# Crossveinless d (cv-d), Drosophila melanogaster

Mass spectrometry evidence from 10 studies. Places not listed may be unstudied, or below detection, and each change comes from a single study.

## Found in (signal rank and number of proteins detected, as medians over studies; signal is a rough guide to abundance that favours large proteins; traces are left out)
  head: rank 960 of 5300 (3 studies, 700 to 1100)
  prepupa: rank 1300 of 6900 (1 study)
  larva: rank 1500 of 5100 (2 studies, 1400 to 1600)
  S2R+ cells: rank 3000 of 4300 (1 study)

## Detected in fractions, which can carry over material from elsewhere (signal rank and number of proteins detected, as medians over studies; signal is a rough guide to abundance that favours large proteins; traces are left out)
  S2 cells, lipid droplets: rank 960 of 4100 (1 study)

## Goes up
  salm knockdown vs wild type — indirect flight muscles of adult Drosophila melanogaster — 2.4x (n=2)

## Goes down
  P. entomophila infection (16 h) vs uninfected — dissected guts of adult male Drosophila melanogaster — 1.5x (n=5)
  Virilizer knockdown vs lacZ control knockdown — Drosophila S2R+ cells — 2.2x (n=4)

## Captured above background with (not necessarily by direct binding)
  ER BirA*G3-ER vs lacZ control without TurboID — biotinylated proteins pulled down from larval hemolymph of Drosophila melanogaster expressing a biotin ligase in the fat body — 36x (n=3)
  Golgi Mgat2-TurboID vs lacZ control without TurboID — biotinylated proteins pulled down from larval hemolymph of Drosophila melanogaster expressing a biotin ligase in the fat body — 12x (n=3)
  Golgi Mgat2-TurboID vs cytosolic V5-TurboID — biotinylated proteins pulled down from larval hemolymph of Drosophila melanogaster expressing a biotin ligase in the fat body — 19x (n=3)